**Homarine**

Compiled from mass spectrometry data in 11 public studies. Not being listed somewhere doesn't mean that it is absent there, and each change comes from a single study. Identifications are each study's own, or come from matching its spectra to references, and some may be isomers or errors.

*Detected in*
• sea ice (microbial community)  2 studies
• seawater (microbial community)  2 studies
• surface seawater (microbial community)  2 studies
• cultured cells (Cobetia sp.)  1 study
• cultured cells (Fragilariopsis cylindrus)  1 study
• urine (Homo sapiens)  1 study
• cultured cells (Navicula perminuta)  1 study
• cultured cells (Pseudo-nitzschia multistriata)  1 study
• open ocean surface seawater (microbial community)  1 study
• lake water (microbial community)  1 study
• open ocean seawater (microbial community)  1 study
• coastal seawater (microbial community)  1 study
• deep chlorophyll maximum (microbial community)  1 study
• oceanic water column (microbial community)  1 study

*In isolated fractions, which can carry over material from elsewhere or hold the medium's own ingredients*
• cultured cells, culture medium (Cobetia sp.)  1 study
• surface seawater, particulate matter (microbial community)  1 study

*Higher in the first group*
• axenic cultures of the sea-ice diatom Nitzschia lecointei | 4 °C vs -1 °C, both at salinity 32 | quantified only in 4 °C, 32 ppt (n=3)
• Cobetia sp. OBi1 cell pellets grown in minimal seawater medium | homarine vs glucose as carbon source | 12000x (n=3)
• Cobetia sp. OBi1 cell pellets grown in minimal seawater medium | glucose plus homarine vs glucose alone | 9400x (n=3)
• culture supernatant of Cobetia sp. OBi1 grown in minimal seawater medium | homarine vs glucose as carbon source | 21000x (n=3)
• culture supernatant of Cobetia sp. OBi1 grown in minimal seawater medium | glucose plus homarine vs glucose alone | 780x (n=3)

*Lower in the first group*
• particulate microbial community from surface seawater (15 m) of the North Pacific Subtropical Gyre | 02:00 vs 14:00 sampling time | 1.8x (n=20)
• particulate matter from incubated surface seawater microbial community, western Antarctic Peninsula | 3 °C and salinity 21 vs 0 °C and salinity 35 | 2.9x (n=3)
• suspended particulate matter from the North Pacific Subtropical Gyre collected on 0.2 um filters | anticyclonic vs cyclonic eddy center, 10 m above deep chlorophyll maximum | 2.8x (n=3)
• suspended particulate matter from the North Pacific Subtropical Gyre collected on 0.2 um filters | anticyclonic vs cyclonic eddy center, 20 m above deep chlorophyll maximum | 4x (n=3)
• suspended particulate matter from the North Pacific Subtropical Gyre collected on 0.2 um filters | anticyclonic vs cyclonic eddy center, 10 m below deep chlorophyll maximum | 3.2x (n=3)
• suspended particulate matter from the North Pacific Subtropical Gyre collected on 0.2 um filters | anticyclonic vs cyclonic eddy center, 20 m below deep chlorophyll maximum | 3.3x (n=3)

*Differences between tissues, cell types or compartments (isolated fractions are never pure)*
• particulate matter from sea-ice meltwater near Palmer Station, western Antarctic Peninsula vs particulate matter from surface seawater near Palmer Station, western Antarctic Peninsula | sea-ice meltwater vs seawater | 4.2x lower (n=3)
• suspended particulate matter from the North Pacific Subtropical Gyre collected on 0.2 um filters | deep chlorophyll maximum vs surface | 1.6x higher (n=33)
• suspended particulate matter from the North Pacific Subtropical Gyre collected on 0.2 um filters | 175 m vs deep chlorophyll maximum | 4.1x lower (n=33)